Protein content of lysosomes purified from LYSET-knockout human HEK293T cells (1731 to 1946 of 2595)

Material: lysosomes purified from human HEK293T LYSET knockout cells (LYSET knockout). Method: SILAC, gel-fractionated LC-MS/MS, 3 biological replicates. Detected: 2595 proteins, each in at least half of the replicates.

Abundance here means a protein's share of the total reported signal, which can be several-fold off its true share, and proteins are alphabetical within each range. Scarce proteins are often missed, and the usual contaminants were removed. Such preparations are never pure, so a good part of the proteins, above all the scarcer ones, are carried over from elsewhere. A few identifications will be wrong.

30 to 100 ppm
ABCB9 ABC-type oligopeptide transporter ABCB9 [Q9NP78] | usual location: lysosome
ABCC1 Multidrug resistance-associated protein 1 [P33527] | usual location: cell membrane and basolateral cell membrane
ABHD12 Lysophosphatidylserine lipase ABHD12 [Q8N2K0] | usual location: endoplasmic reticulum
ACAA2 3-ketoacyl-CoA thiolase, mitochondrial [P42765] | usual location: mitochondrion
ACAD9 Complex I assembly factor ACAD9, mitochondrial [Q9H845] | usual location: mitochondrion
ACP1 Low molecular weight phosphotyrosine protein phosphatase [P24666] | usual location: cytoplasm
ADGRL1 Adhesion G protein-coupled receptor L1 [O94910] | usual location: cell membrane and cell projection
ADH5 Alcohol dehydrogenase class-3 [P11766] | usual location: cytoplasm
AGRN Agrin [A0A494C0G5]
ALG1 Chitobiosyldiphosphodolichol beta-mannosyltransferase [Q9BT22] | usual location: endoplasmic reticulum
ANO6 Anoctamin-6 [Q4KMQ2] | usual location: cell membrane
ARFIP2 Arfaptin-2 [P53365] | usual location: Golgi
ARFRP1 ADP-ribosylation factor-related protein 1 [Q13795] | usual location: Golgi
ARHGEF39 Rho guanine nucleotide exchange factor 39 [Q8N4T4] | usual location: cell membrane
ASPH Aspartyl/asparaginyl beta-hydroxylase [Q12797] | usual location: endoplasmic reticulum and sarcoplasmic reticulum membrane
ATP13A1 Endoplasmic reticulum transmembrane helix translocase [Q9HD20] | usual location: endoplasmic reticulum
B4GALT1 Beta-1,4-galactosyltransferase 1 [P15291] | usual location: Golgi and cell membrane
BAG2 BAG family molecular chaperone regulator 2 [O95816]
BET1 BET1 homolog [O15155] | usual location: endoplasmic reticulum and Golgi
BZW2 eIF5-mimic protein 1 [Q9Y6E2] | usual location: cytoplasm
C11orf24 Uncharacterized protein C11orf24 [Q96F05] | usual location: cell membrane and Golgi
CAPNS1 Calpain small subunit 1 [P04632] | usual location: cytoplasm and cell membrane
CCDC22 Coiled-coil domain-containing protein 22 [O60826] | usual location: endosome and cytoplasm
CDC20 Cell division cycle protein 20 homolog [Q12834] | usual location: cytoplasm and cytoskeleton
CDCA8 Borealin [Q53HL2] | usual location: nucleus and nucleolus
CEP131 Centrosomal protein of 131 kDa [Q9UPN4] | usual location: cytoplasm and cytoskeleton
CHCHD3 MICOS complex subunit MIC19 [Q9NX63] | usual location: mitochondrion and cytoplasm
CHM Rab proteins geranylgeranyltransferase component A 1 [P24386] | usual location: cytoplasm and cytosol
CLPX ATP-dependent clpX-like chaperone, mitochondrial [O76031] | usual location: mitochondrion
CLSTN3 Calsyntenin-3 [Q9BQT9] | usual location: postsynaptic cell membrane and endoplasmic reticulum
COG7 Conserved oligomeric Golgi complex subunit 7 [P83436] | usual location: Golgi
COPS2 COP9 signalosome complex subunit 2 [P61201] | usual location: cytoplasm and nucleus
COPS4 COP9 signalosome complex subunit 4 [Q9BT78] | usual location: cytoplasm and nucleus
CPE Carboxypeptidase E [P16870] | usual location: cytoplasmic vesicle and secretory vesicle
CTDNEP1 CTD nuclear envelope phosphatase 1 [O95476] | usual location: endoplasmic reticulum and nucleus
CTDSP2 Carboxy-terminal domain RNA polymerase II polypeptide A small phosphatase 2 [O14595] | usual location: nucleus
CUL4B Cullin-4B [Q13620] | usual location: cytoplasm and nucleus
DCTPP1 dCTP pyrophosphatase 1 [Q9H773] | usual location: mitochondrion and nucleus
DDX39A ATP-dependent RNA helicase DDX39A [O00148] | usual location: nucleus and cytoplasm
DDX5 Probable ATP-dependent RNA helicase DDX5 [P17844] | usual location: nucleus and nucleolus
DEGS1 Sphingolipid delta(4)-desaturase DES1 [O15121] | usual location: mitochondrion and endoplasmic reticulum
DESI2 Deubiquitinase DESI2 [Q9BSY9] | usual location: cytoplasm
DHRS7B Dehydrogenase/reductase SDR family member 7B [Q6IAN0] | usual location: endoplasmic reticulum
DIP2A Disco-interacting protein 2 homolog A [Q14689] | usual location: cell membrane and mitochondrion
DLG1 Disks large homolog 1 [Q12959] | usual location: cell membrane and basolateral cell membrane
DNAAF5 Dynein axonemal assembly factor 5 [Q86Y56] | usual location: cytoplasm and dynein axonemal particle
DNAJA3 DnaJ homolog subfamily A member 3, mitochondrial [Q96EY1] | usual location: mitochondrion and cytoplasm
DNAJB12 DnaJ homolog subfamily B member 12 [Q9NXW2] | usual location: endoplasmic reticulum and nucleus
DTNB Dystrobrevin beta [O60941] | usual location: cytoplasm and postsynaptic density
DYNC1LI1 Cytoplasmic dynein 1 light intermediate chain 1 [Q9Y6G9] | usual location: cytoplasm and chromosome
ECH1 Delta(3,5)-Delta(2,4)-dienoyl-CoA isomerase, mitochondrial [Q13011] | usual location: mitochondrion and peroxisome
EFR3A Protein EFR3 homolog A [Q14156] | usual location: cell membrane and cytoplasm
EIF3L Eukaryotic translation initiation factor 3 subunit L [Q9Y262] | usual location: cytoplasm
EIF4G1 Eukaryotic translation initiation factor 4 gamma 1 [Q04637] | usual location: cytoplasm and nucleus
ELMOD1 ELMO domain-containing protein 1 [Q8N336]
ELP1 Elongator complex protein 1 [O95163] | usual location: cytoplasm and nucleus
ENAH Protein enabled homolog [Q8N8S7] | usual location: cytoplasm and cytoskeleton
EPB41L3 Band 4.1-like protein 3 [Q9Y2J2] | usual location: cytoplasm and cytoskeleton
EPS15 Epidermal growth factor receptor substrate 15 [P42566] | usual location: cytoplasm and cell membrane
ESD S-formylglutathione hydrolase [P10768] | usual location: cytoplasm and cytoplasmic vesicle
FAM171A2 Protein FAM171A2 [A8MVW0] | usual location: membrane
FCGRT IgG receptor FcRn large subunit p51 [P55899] | usual location: cell membrane and endosome membrane
FKBP1A Peptidyl-prolyl cis-trans isomerase FKBP1A [P62942] | usual location: cytoplasm and cytosol
FMNL2 Formin-like protein 2 [Q96PY5] | usual location: cytoplasm
FRRS1 Ferric-chelate reductase 1 [Q6ZNA5] | usual location: membrane
FXYD6 FXYD domain-containing ion transport regulator 6 [Q9H0Q3] | usual location: cell membrane
FZD6 Frizzled-6 [O60353] | usual location: membrane and cell membrane
GCN1 Stalled ribosome sensor GCN1 [Q92616] | usual location: cytoplasm
GDPD1 Lysophospholipase D GDPD1 [Q8N9F7] | usual location: cytoplasm and membrane
GGA2 ADP-ribosylation factor-binding protein GGA2 [Q9UJY4] | usual location: Golgi and endosome membrane
GK5 Glycerol kinase 5 [Q6ZS86] | usual location: cytoplasm
GNPDA1 Glucosamine-6-phosphate deaminase 1 [P46926] | usual location: cytoplasm
GOLPH3L Golgi phosphoprotein 3-like [Q9H4A5] | usual location: Golgi
GPR155 Lysosomal cholesterol signaling protein [Q7Z3F1] | usual location: lysosome
GPR89A Golgi pH regulator A [B7ZAQ6] | usual location: Golgi
GUSB Beta-glucuronidase [P08236] | usual location: lysosome
GYPC Glycophorin-C [P04921] | usual location: cell membrane
HMGB2 High mobility group protein B2 [P26583] | usual location: nucleus and chromosome
HMOX1 Heme oxygenase 1 [P09601] | usual location: endoplasmic reticulum
HNRNPF Heterogeneous nuclear ribonucleoprotein F [P52597] | usual location: nucleus and nucleoplasm
HNRNPR Heterogeneous nuclear ribonucleoprotein R [O43390] | usual location: nucleus and microsome
HSPBP1 Hsp70-binding protein 1 [Q9NZL4]
IDE Insulin-degrading enzyme [P14735] | usual location: cytoplasm and cytosol
ITGAV Integrin alpha-V [P06756] | usual location: cell membrane and cell junction
KCTD12 BTB/POZ domain-containing protein KCTD12 [Q96CX2] | usual location: presynaptic cell membrane and postsynaptic cell membrane
KIAA2013 Uncharacterized protein KIAA2013 [Q8IYS2] | usual location: membrane
KPNA1 Importin subunit alpha-5 [P52294] | usual location: cytoplasm and nucleus
LAMA1 Laminin subunit alpha-1 [P25391] | usual location: secreted and extracellular space
LARS2 Leucine--tRNA ligase, mitochondrial [Q15031] | usual location: mitochondrion
LCLAT1 Lysocardiolipin acyltransferase 1 [Q6UWP7] | usual location: endoplasmic reticulum
LEPR Leptin receptor [P48357] | usual location: cell membrane and basolateral cell membrane
LINGO1 Leucine-rich repeat and immunoglobulin-like domain-containing nogo receptor-interacting protein 1 [Q96FE5] | usual location: cell membrane
LPCAT2 Lysophosphatidylcholine acyltransferase 2 [Q7L5N7] | usual location: endoplasmic reticulum and Golgi
LYPLA2 Acyl-protein thioesterase 2 [O95372] | usual location: cytoplasm
LZTFL1 Leucine zipper transcription factor-like protein 1 [Q9NQ48] | usual location: cytoplasm
MAN2A1 Alpha-mannosidase 2 [Q16706] | usual location: Golgi
MAPK3 Mitogen-activated protein kinase 3 [P27361] | usual location: cytoplasm and nucleus
MARCHF5 E3 ubiquitin-protein ligase MARCHF5 [Q9NX47] | usual location: mitochondrion and endoplasmic reticulum
MARCHF8 E3 ubiquitin-protein ligase MARCHF8 [Q5T0T0] | usual location: Golgi and endoplasmic reticulum
MCOLN3 Mucolipin-3 [Q8TDD5] | usual location: cell membrane and early endosome membrane
MFSD14B Hippocampus abundant transcript-like protein 1 [Q5SR56] | usual location: membrane
MINK1 Misshapen-like kinase 1 [Q8N4C8] | usual location: cytoplasm and postsynaptic density
MRE11 Double-strand break repair protein MRE11 [P49959] | usual location: nucleus and chromosome
MRPL19 Large ribosomal subunit protein bL19m [P49406] | usual location: mitochondrion
MRPL37 Large ribosomal subunit protein mL37 [Q9BZE1] | usual location: mitochondrion
MRPS26 Small ribosomal subunit protein mS26 [Q9BYN8] | usual location: mitochondrion
MRPS31 Small ribosomal subunit protein mS31 [Q92665] | usual location: mitochondrion
MYORG Myogenesis-regulating glycosidase [Q6NSJ0] | usual location: nucleus and endoplasmic reticulum
NARS1 Asparagine--tRNA ligase, cytoplasmic [O43776] | usual location: cytoplasm
NCAPD2 Condensin complex subunit 1 [Q15021] | usual location: nucleus and cytoplasm
NCEH1 Neutral cholesterol ester hydrolase 1 [Q6PIU2] | usual location: cell membrane and microsome
NCK2 Cytoplasmic protein NCK2 [O43639] | usual location: cytoplasm and endoplasmic reticulum
NDUFA10 NADH dehydrogenase [ubiquinone] 1 alpha subcomplex subunit 10, mitochondrial [O95299] | usual location: mitochondrion
NDUFA5 NADH dehydrogenase [ubiquinone] 1 alpha subcomplex subunit 5 [Q16718] | usual location: mitochondrion
NDUFV1 NADH dehydrogenase [ubiquinone] flavoprotein 1, mitochondrial [P49821] | usual location: mitochondrion
NME1-NME2 Nucleoside diphosphate kinase [Q32Q12]
NUP205 Nuclear pore complex protein Nup205 [Q92621] | usual location: nucleus and nuclear pore complex
OXCT1 Succinyl-CoA:3-ketoacid coenzyme A transferase 1, mitochondrial [P55809] | usual location: mitochondrion
P4HA2 Prolyl 4-hydroxylase subunit alpha-2 [O15460] | usual location: endoplasmic reticulum
PAG1 Phosphoprotein associated with glycosphingolipid-enriched microdomains 1 [Q9NWQ8] | usual location: cell membrane
PALS1 Protein PALS1 [Q8N3R9] | usual location: Golgi and cell membrane
PATL1 Protein PAT1 homolog 1 [Q86TB9] | usual location: cytoplasm and p-body
PDCD6 Programmed cell death protein 6 [O75340] | usual location: endoplasmic reticulum and cytoplasmic vesicle
PDCL3 Phosducin-like protein 3 [Q9H2J4] | usual location: cytoplasm and perinuclear region
PDLIM7 PDZ and LIM domain protein 7 [Q9NR12] | usual location: cytoplasm and cytoskeleton
PEX19 Peroxisomal biogenesis factor 19 [P40855] | usual location: cytoplasm and peroxisome
PGM1 Phosphoglucomutase-1 [P36871] | usual location: cytoplasm
PIN4 Peptidyl-prolyl cis-trans isomerase NIMA-interacting 4 [Q9Y237] | usual location: nucleus and nucleolus
PKN2 Serine/threonine-protein kinase N2 [Q16513] | usual location: cytoplasm and nucleus
PLCG1 1-phosphatidylinositol 4,5-bisphosphate phosphodiesterase gamma-1 [P19174] | usual location: cell projection and lamellipodium
PMVK Phosphomevalonate kinase [Q15126] | usual location: cytoplasm and cytosol
PNP Purine nucleoside phosphorylase [P00491] | usual location: cytoplasm
POLDIP2 Polymerase delta-interacting protein 2 [Q9Y2S7] | usual location: mitochondrion and nucleus
POLR1C DNA-directed RNA polymerases I and III subunit RPAC1 [O15160] | usual location: nucleus and nucleolus
PPAT Amidophosphoribosyltransferase [Q06203]
PPP5C Serine/threonine-protein phosphatase 5 [P53041] | usual location: nucleus and cytoplasm
PREB Guanine nucleotide-exchange factor SEC12 [Q9HCU5] | usual location: endoplasmic reticulum and nucleus
PRMT3 Protein arginine N-methyltransferase 3 [O60678] | usual location: cytoplasm and cytosol
PRRC1 Protein PRRC1 [Q96M27] | usual location: Golgi and cytoplasm
PRTG Protogenin [Q2VWP7] | usual location: membrane
PSMD4 26S proteasome non-ATPase regulatory subunit 4 [P55036]
PTBP1 Polypyrimidine tract-binding protein 1 [P26599] | usual location: nucleus
PTCD3 Small ribosomal subunit protein mS39 [Q96EY7] | usual location: mitochondrion
PTPRJ Receptor-type tyrosine-protein phosphatase eta [Q12913] | usual location: cell membrane and cell projection
RAB22A Ras-related protein Rab-22A [Q9UL26] | usual location: endosome membrane and cell membrane
RAB24 Ras-related protein Rab-24 [Q969Q5] | usual location: cytoplasm and cytosol
RAB6B Ras-related protein Rab-6B [Q9NRW1] | usual location: Golgi and endoplasmic reticulum
RCC2 Protein RCC2 [Q9P258] | usual location: nucleus and nucleolus
RFC4 Replication factor C subunit 4 [P35249] | usual location: nucleus
RINT1 RAD50-interacting protein 1 [Q6NUQ1] | usual location: cytoplasm and endoplasmic reticulum
ROR1 Inactive tyrosine-protein kinase transmembrane receptor ROR1 [Q01973] | usual location: membrane and cell projection
RPA2 Replication protein A 32 kDa subunit [P15927] | usual location: nucleus and pml body
RPL30 Large ribosomal subunit protein eL30 [P62888] | usual location: cytoplasm
RPL32 Large ribosomal subunit protein eL32 [P62910] | usual location: cytoplasm
RPL34 Large ribosomal subunit protein eL34 [P49207] | usual location: cytoplasm and cytosol
RPS5 Small ribosomal subunit protein uS7 [P46782] | usual location: cytoplasm and nucleus
RUFY1 RUN and FYVE domain-containing protein 1 [Q96T51] | usual location: early endosome membrane
SEC23A Protein transport protein Sec23A [Q15436] | usual location: cytoplasmic vesicle and copii-coated vesicle membrane
SEL1L Protein sel-1 homolog 1 [Q9UBV2] | usual location: endoplasmic reticulum
SHC1 SHC-transforming protein 1 [P29353] | usual location: cytoplasm and cell junction
SLC26A2 Sulfate transporter [P50443] | usual location: cell membrane and apical cell membrane
SLC29A2 Equilibrative nucleoside transporter 2 [Q14542] | usual location: apical cell membrane and basolateral cell membrane
SLC2A8 Solute carrier family 2, facilitated glucose transporter member 8 [Q9NY64] | usual location: cell membrane and cytoplasmic vesicle membrane
SLC30A6 Zinc transporter 6 [Q6NXT4] | usual location: Golgi
SLC35A2 UDP-galactose translocator [P78381] | usual location: endoplasmic reticulum and Golgi
SLC36A1 Proton-coupled amino acid transporter 1 [Q7Z2H8] | usual location: cell membrane and apical cell membrane
SLC44A2 Choline transporter-like protein 2 [Q8IWA5] | usual location: cell membrane and mitochondrion
SMAD6 Mothers against decapentaplegic homolog 6 [O43541] | usual location: nucleus
SMARCA5 SWI/SNF-related matrix-associated actin-dependent regulator of chromatin subfamily A member 5 [O60264] | usual location: nucleus and chromosome
SMC1A Structural maintenance of chromosomes protein 1A [Q14683] | usual location: nucleus and chromosome
SMC3 Structural maintenance of chromosomes protein 3 [Q9UQE7] | usual location: nucleus and chromosome
SMS Spermine synthase [P52788]
SNRPB Small nuclear ribonucleoprotein-associated proteins B and B' [P14678] | usual location: cytoplasm and cytosol
SPINT2 Kunitz-type protease inhibitor 2 [O43291] | usual location: cell membrane and cytoplasm
SRP72 Signal recognition particle subunit SRP72 [O76094] | usual location: cytoplasm and endoplasmic reticulum
STAMBP STAM-binding protein [O95630] | usual location: nucleus and membrane
STOML1 Stomatin-like protein 1 [Q9UBI4] | usual location: membrane and late endosome membrane
SUPT16H FACT complex subunit SPT16 [Q9Y5B9] | usual location: nucleus and chromosome
SYS1 Protein SYS1 homolog [Q8N2H4] | usual location: Golgi
TGOLN2 Trans-Golgi network integral membrane protein 2 [O43493] | usual location: cell membrane and Golgi
THOC3 THO complex subunit 3 [Q96J01] | usual location: nucleus
TMEM175 Endosomal/lysosomal proton channel TMEM175 [Q9BSA9] | usual location: endosome membrane and lysosome
TMEM181 Transmembrane protein 181 [Q9P2C4] | usual location: membrane
TMEM222 Transmembrane protein 222 [Q9H0R3] | usual location: membrane and cell projection
TMX4 Thioredoxin-related transmembrane protein 4 [Q9H1E5] | usual location: nucleus and endoplasmic reticulum
TNFSF9 Tumor necrosis factor ligand superfamily member 9 [P41273] | usual location: membrane
TOMM22 Mitochondrial import receptor subunit TOM22 homolog [Q9NS69] | usual location: mitochondrion
TOP1 DNA topoisomerase 1 [P11387] | usual location: nucleus and nucleolus
TRMT10C tRNA methyltransferase 10 homolog C [Q7L0Y3] | usual location: mitochondrion
TSFM Elongation factor Ts, mitochondrial [P43897] | usual location: mitochondrion
TSPAN7 Tetraspanin-7 [P41732] | usual location: membrane
TTLL12 Tubulin--tyrosine ligase-like protein 12 [Q14166] | usual location: cytoplasm and midbody
TUBG1 Tubulin gamma-1 chain [P23258] | usual location: cytoplasm and cytoskeleton
TUBGCP2 Gamma-tubulin complex component 2 [Q9BSJ2] | usual location: cytoplasm and cytoskeleton
TWF2 Twinfilin-2 [Q6IBS0] | usual location: cytoplasm and cytoskeleton
TYK2 Non-receptor tyrosine-protein kinase TYK2 [P29597]
UBE2G2 Ubiquitin-conjugating enzyme E2 G2 [P60604] | usual location: endoplasmic reticulum and lipid droplet
UBQLN1 Ubiquilin-1 [Q9UMX0] | usual location: cytoplasm and nucleus
UBXN1 UBX domain-containing protein 1 [Q04323] | usual location: cytoplasm
UPK3BL1 Uroplakin-3b-like protein 1 [B0FP48] | usual location: membrane
USP5 Ubiquitin carboxyl-terminal hydrolase 5 [P45974] | usual location: cytoplasm and stress granule
VPS26B Vacuolar protein sorting-associated protein 26B [Q4G0F5] | usual location: cytoplasm and membrane
YIPF6 Protein YIPF6 [Q96EC8] | usual location: Golgi

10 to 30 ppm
DYNC1I2 Cytoplasmic dynein 1 intermediate chain 2 [Q13409] | usual location: cytoplasm and cytoskeleton
ECI1 Enoyl-CoA delta isomerase 1, mitochondrial [P42126] | usual location: mitochondrion
ERG28 Ergosterol biosynthetic protein 28 homolog [Q9UKR5] | usual location: endoplasmic reticulum
GTF2I General transcription factor II-I [P78347] | usual location: cytoplasm and nucleus
IFITM1 Interferon-induced transmembrane protein 1 [P13164] | usual location: cell membrane and lysosome
NTN1 Netrin-1 [O95631] | usual location: secreted and cytoplasm
PON2 Serum paraoxonase/arylesterase 2 [Q15165] | usual location: membrane
PTPA Serine/threonine-protein phosphatase 2A activator [Q15257] | usual location: cytoplasm and nucleus
SBDS Ribosome maturation protein SBDS [Q9Y3A5] | usual location: cytoplasm and nucleus
SLC12A6 Solute carrier family 12 member 6 [Q9UHW9] | usual location: cell membrane and basolateral cell membrane
SRGAP2 SLIT-ROBO Rho GTPase-activating protein 2 [O75044] | usual location: cell membrane and cell projection
TUBA4A Tubulin alpha-4A chain [P68366] | usual location: cytoplasm and cytoskeleton
USP46 Ubiquitin carboxyl-terminal hydrolase 46 [P62068] | usual location: cytoplasm